Mitochondrial intermediate peptidase, putative (PF3D7_1337000) in Plasmodium falciparum

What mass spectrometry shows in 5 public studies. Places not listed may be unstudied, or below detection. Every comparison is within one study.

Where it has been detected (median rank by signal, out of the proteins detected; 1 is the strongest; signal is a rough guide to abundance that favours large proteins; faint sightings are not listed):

- gametocytes — no. 1300 of 3300 (2 studies, 1100 to 1500)
- stage V gametocytes — no. 1500 of 2300 (1 study)
- cultured cells — no. 2100 of 3800 (2 studies)
- asexual blood stage (Plasmodium falciparum with Homo sapiens) — no. 2800 of 5900 (1 study)